# PF3D7_1230000 TBC domain-containing protein, putative, Plasmodium falciparum [A0A144A0A3]

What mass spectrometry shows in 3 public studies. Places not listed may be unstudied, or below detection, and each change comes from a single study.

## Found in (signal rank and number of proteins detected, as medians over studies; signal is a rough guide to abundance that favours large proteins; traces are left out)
cultured cells [no. 1300 of 3800 (2 studies, 540 to 2000)]
asexual blood stage (Plasmodium falciparum with Homo sapiens) [no. 2800 of 5900 (1 study)]
gametocytes [no. 2800 of 4700 (1 study)]